Small molecules in serum of normoxic mice, negative-mode LC-MS

Serum from mice kept in room air was analysed by liquid chromatography–mass spectrometry in negative ion mode on a commercial untargeted platform, a mode suited to fatty acids, bile acids, organic acids and sulfated conjugates. The animals were the normoxic controls in a study of hypoxic preconditioning.

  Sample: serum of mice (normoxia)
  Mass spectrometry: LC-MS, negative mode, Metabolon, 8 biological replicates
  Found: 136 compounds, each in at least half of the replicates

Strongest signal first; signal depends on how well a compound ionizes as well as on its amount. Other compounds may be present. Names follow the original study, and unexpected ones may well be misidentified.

{"Rank": 1, "Metabolite": "Palmitic acid", "Detected in": "8/8"}
{"Rank": 2, "Metabolite": "Linoleic acid", "Detected in": "8/8"}
{"Rank": 3, "Metabolite": "Stearic acid", "Detected in": "8/8"}
{"Rank": 4, "Metabolite": "Palmitoleic acid", "Detected in": "8/8"}
{"Rank": 5, "Metabolite": "DHA", "Detected in": "8/8"}
{"Rank": 6, "Metabolite": "Arachidonic acid", "Detected in": "8/8"}
{"Rank": 7, "Metabolite": "FA 18:3", "Detected in": "8/8"}
{"Rank": 8, "Metabolite": "Myristic acid", "Detected in": "8/8"}
{"Rank": 9, "Metabolite": "Azelaic acid", "Detected in": "8/8"}
{"Rank": 10, "Metabolite": "LPI 20:4 (tentative)", "Detected in": "8/8"}
{"Rank": 11, "Metabolite": "EPA", "Detected in": "8/8"}
{"Rank": 12, "Metabolite": "LPI 18:0", "Detected in": "8/8"}
{"Rank": 13, "Metabolite": "FA 22:5", "Detected in": "8/8"}
{"Rank": 14, "Metabolite": "FA 12:0", "Detected in": "8/8"}
{"Rank": 15, "Metabolite": "FA 20:1", "Detected in": "8/8"}
{"Rank": 16, "Metabolite": "12-HETE", "Detected in": "8/8"}
{"Rank": 17, "Metabolite": "FA 20:3", "Detected in": "8/8"}
{"Rank": 18, "Metabolite": "Equol sulfate", "Detected in": "8/8"}
{"Rank": 19, "Metabolite": "FA 22:4", "Detected in": "8/8"}
{"Rank": 20, "Metabolite": "FA 20:2", "Detected in": "8/8"}
{"Rank": 21, "Metabolite": "FA 17:0", "Detected in": "8/8"}
{"Rank": 22, "Metabolite": "Methyl glucoside", "Detected in": "8/8"}
{"Rank": 23, "Metabolite": "12-HEPE", "Detected in": "8/8"}
{"Rank": 24, "Metabolite": "Indoxyl sulfate", "Detected in": "8/8"}
{"Rank": 25, "Metabolite": "FA 17:1", "Detected in": "8/8"}
{"Rank": 26, "Metabolite": "LPI 16:0 (tentative)", "Detected in": "8/8"}
{"Rank": 27, "Metabolite": "LPE 20:4 (tentative)", "Detected in": "8/8"}
{"Rank": 28, "Metabolite": "MG 18:2", "Detected in": "8/8"}
{"Rank": 29, "Metabolite": "LPI 18:2 (tentative)", "Detected in": "8/8"}
{"Rank": 30, "Metabolite": "Undecanedioic acid", "Detected in": "8/8"}
{"Rank": 31, "Metabolite": "LPE 18:2 (tentative)", "Detected in": "8/8"}
{"Rank": 32, "Metabolite": "LPC 18:1 (tentative)", "Detected in": "8/8"}
{"Rank": 33, "Metabolite": "LPE 18:0", "Detected in": "8/8"}
{"Rank": 34, "Metabolite": "LPE 16:0", "Detected in": "8/8"}
{"Rank": 35, "Metabolite": "Catechol sulfate", "Detected in": "8/8"}
{"Rank": 36, "Metabolite": "Nonadecanoic acid", "Detected in": "8/8"}
{"Rank": 37, "Metabolite": "Hippuric acid", "Detected in": "8/8"}
{"Rank": 38, "Metabolite": "2-Hydroxypalmitic acid", "Detected in": "8/8"}
{"Rank": 39, "Metabolite": "FA 14:1", "Detected in": "8/8"}
{"Rank": 40, "Metabolite": "Phenol sulfate", "Detected in": "8/8"}
{"Rank": 41, "Metabolite": "Sebacic acid", "Detected in": "8/8"}
{"Rank": 42, "Metabolite": "FA 19:1", "Detected in": "8/8"}
{"Rank": 43, "Metabolite": "13-HODE or 9-HODE", "Detected in": "8/8"}
{"Rank": 44, "Metabolite": "FA 22:1", "Detected in": "8/8"}
{"Rank": 45, "Metabolite": "MG 16:0", "Detected in": "8/8"}
{"Rank": 46, "Metabolite": "Stearidonic acid", "Detected in": "8/8"}
{"Rank": 47, "Metabolite": "LPI 18:1 (tentative)", "Detected in": "8/8"}
{"Rank": 48, "Metabolite": "FA 10:0", "Detected in": "8/8"}
{"Rank": 49, "Metabolite": "Nonanoic acid", "Detected in": "8/8"}
{"Rank": 50, "Metabolite": "LPE 18:1", "Detected in": "8/8"}
{"Rank": 51, "Metabolite": "2-Hydroxystearic acid", "Detected in": "8/8"}
{"Rank": 52, "Metabolite": "Histidine", "Detected in": "8/8"}
{"Rank": 53, "Metabolite": "Uric acid", "Detected in": "8/8"}
{"Rank": 54, "Metabolite": "Tauromuricholic acid", "Detected in": "8/8"}
{"Rank": 55, "Metabolite": "Suberic acid", "Detected in": "8/8"}
{"Rank": 56, "Metabolite": "Taurocholic acid", "Detected in": "8/8"}
{"Rank": 57, "Metabolite": "Uridine", "Detected in": "8/8"}
{"Rank": 58, "Metabolite": "beta-Muricholic acid", "Detected in": "8/8"}
{"Rank": 59, "Metabolite": "Hexanoylglycine", "Detected in": "8/8"}
{"Rank": 60, "Metabolite": "FA 8:0", "Detected in": "8/8"}
{"Rank": 61, "Metabolite": "LPE P-16:0 (tentative)", "Detected in": "8/8"}
{"Rank": 62, "Metabolite": "17-Methylstearic acid", "Detected in": "8/8"}
{"Rank": 63, "Metabolite": "Cinnamoylglycine", "Detected in": "8/8"}
{"Rank": 64, "Metabolite": "7-HOCA", "Detected in": "8/8"}
{"Rank": 65, "Metabolite": "Cholic acid", "Detected in": "8/8"}
{"Rank": 66, "Metabolite": "Inosine", "Detected in": "7/8"}
{"Rank": 67, "Metabolite": "Equol glucuronide", "Detected in": "8/8"}
{"Rank": 68, "Metabolite": "Dodecanedioic acid", "Detected in": "8/8"}
{"Rank": 69, "Metabolite": "4-Hydroxyphenyllactic acid", "Detected in": "8/8"}
{"Rank": 70, "Metabolite": "Pseudouridine", "Detected in": "8/8"}
{"Rank": 71, "Metabolite": "Undecanoic acid", "Detected in": "8/8"}
{"Rank": 72, "Metabolite": "12,13-Dihydroxy-9-octadecenoic acid", "Detected in": "8/8"}
{"Rank": 73, "Metabolite": "Phenylacetylglycine", "Detected in": "8/8"}
{"Rank": 74, "Metabolite": "Deoxycholic acid", "Detected in": "8/8"}
{"Rank": 75, "Metabolite": "FA 22:2", "Detected in": "8/8"}
{"Rank": 76, "Metabolite": "N-Acetylphenylalanine", "Detected in": "8/8"}
{"Rank": 77, "Metabolite": "9,10-Dihydroxy-12-octadecenoic acid", "Detected in": "8/8"}
{"Rank": 78, "Metabolite": "3-Methyl-2-oxopentanoic acid", "Detected in": "8/8"}
{"Rank": 79, "Metabolite": "N-Acetyltryptophan", "Detected in": "8/8"}
{"Rank": 80, "Metabolite": "Taurodeoxycholic acid", "Detected in": "8/8"}
{"Rank": 81, "Metabolite": "4-Methyl-2-oxopentanoic acid", "Detected in": "8/8"}
{"Rank": 82, "Metabolite": "Undecanedicarboxylic acid", "Detected in": "8/8"}
{"Rank": 83, "Metabolite": "N-Acetylmethionine", "Detected in": "8/8"}
{"Rank": 84, "Metabolite": "Eicosanedioic acid", "Detected in": "8/8"}
{"Rank": 85, "Metabolite": "Phenylpropionylglycine", "Detected in": "8/8"}
{"Rank": 86, "Metabolite": "N-Acetylthreonine", "Detected in": "8/8"}
{"Rank": 87, "Metabolite": "FA 7:0", "Detected in": "8/8"}
{"Rank": 88, "Metabolite": "Thymidine", "Detected in": "8/8"}
{"Rank": 89, "Metabolite": "Tetradecanedioic acid", "Detected in": "8/8"}
{"Rank": 90, "Metabolite": "N-Formylmethionine", "Detected in": "8/8"}
{"Rank": 91, "Metabolite": "LPE 16:0 (tentative)", "Detected in": "8/8"}
{"Rank": 92, "Metabolite": "2-Aminophenol sulfate", "Detected in": "8/8"}
{"Rank": 93, "Metabolite": "Isovalerylglycine", "Detected in": "8/8"}
{"Rank": 94, "Metabolite": "FA 6:0", "Detected in": "8/8"}
{"Rank": 95, "Metabolite": "Hypoxanthine", "Detected in": "5/8"}
{"Rank": 96, "Metabolite": "Daidzein", "Detected in": "8/8"}
{"Rank": 97, "Metabolite": "3-Phenylpropanoic acid", "Detected in": "8/8"}
{"Rank": 98, "Metabolite": "3-Methyl-2-oxobutanoic acid", "Detected in": "8/8"}
{"Rank": 99, "Metabolite": "Tauroursodeoxycholic acid", "Detected in": "8/8"}
{"Rank": 100, "Metabolite": "Bilirubin (tentative)", "Detected in": "8/8"}
{"Rank": 101, "Metabolite": "Hexadecanedioic acid", "Detected in": "8/8"}
{"Rank": 102, "Metabolite": "Octadecanedioic acid", "Detected in": "8/8"}
{"Rank": 103, "Metabolite": "4-Methylcatechol sulfate", "Detected in": "8/8"}
{"Rank": 104, "Metabolite": "LPE 18:1 (tentative)", "Detected in": "8/8"}
{"Rank": 105, "Metabolite": "p-Cresol sulfate", "Detected in": "8/8"}
{"Rank": 106, "Metabolite": "2-Hydroxydecanoic acid", "Detected in": "8/8"}
{"Rank": 107, "Metabolite": "Indolepropionic acid", "Detected in": "8/8"}
{"Rank": 108, "Metabolite": "Valerylglycine", "Detected in": "8/8"}
{"Rank": 109, "Metabolite": "N-Acetyltyrosine", "Detected in": "8/8"}
{"Rank": 110, "Metabolite": "Taurochenodeoxycholic acid", "Detected in": "8/8"}
{"Rank": 111, "Metabolite": "2'-Deoxyuridine", "Detected in": "8/8"}
{"Rank": 112, "Metabolite": "4-Pyridoxic acid", "Detected in": "8/8"}
{"Rank": 113, "Metabolite": "4-Hydroxyphenylpyruvic acid", "Detected in": "8/8"}
{"Rank": 114, "Metabolite": "8-Hydroxyoctanoic acid", "Detected in": "8/8"}
{"Rank": 115, "Metabolite": "FA 11:1", "Detected in": "8/8"}
{"Rank": 116, "Metabolite": "4-Vinylphenol sulfate", "Detected in": "8/8"}
{"Rank": 117, "Metabolite": "3-Hydroxydecanoic acid", "Detected in": "8/8"}
{"Rank": 118, "Metabolite": "Guanosine", "Detected in": "8/8"}
{"Rank": 119, "Metabolite": "LPE 16:1 (tentative)", "Detected in": "7/8"}
{"Rank": 120, "Metabolite": "Carnosine", "Detected in": "8/8"}
{"Rank": 121, "Metabolite": "Phenyllactic acid", "Detected in": "8/8"}
{"Rank": 122, "Metabolite": "Genistein", "Detected in": "7/8"}
{"Rank": 123, "Metabolite": "Valeric acid", "Detected in": "5/8"}
{"Rank": 124, "Metabolite": "3-Methylhistidine", "Detected in": "8/8"}
{"Rank": 125, "Metabolite": "17,18-Dihydroxyeicosatetraenoic acid", "Detected in": "8/8"}
{"Rank": 126, "Metabolite": "3-Hydroxyoctanoic acid", "Detected in": "8/8"}
{"Rank": 127, "Metabolite": "2-Hydroxy-3-methylvaleric acid", "Detected in": "8/8"}
{"Rank": 128, "Metabolite": "Biliverdin", "Detected in": "8/8"}
{"Rank": 129, "Metabolite": "2-Hydroxyisocaproic acid", "Detected in": "8/8"}
{"Rank": 130, "Metabolite": "2-Hydroxyoctanoic acid", "Detected in": "8/8"}
{"Rank": 131, "Metabolite": "Kynurenic acid", "Detected in": "7/8"}
{"Rank": 132, "Metabolite": "Isovaleric acid", "Detected in": "6/8"}
{"Rank": 133, "Metabolite": "Salicylic acid", "Detected in": "7/8"}
{"Rank": 134, "Metabolite": "4-Ethylphenyl sulfate", "Detected in": "7/8"}
{"Rank": 135, "Metabolite": "Formononetin", "Detected in": "5/8"}
{"Rank": 136, "Metabolite": "3-Ethylphenyl sulfate (tentative)", "Detected in": "4/8"}

Free fatty acids dominate, led by palmitic, linoleic and stearic acids, followed by palmitoleic, docosahexaenoic and arachidonic acids. Soy isoflavone products such as equol sulfate, daidzein and genistein, and gut microbial metabolites such as indoxyl sulfate and hippuric acid, reflect the plant-based chow and the intestinal flora.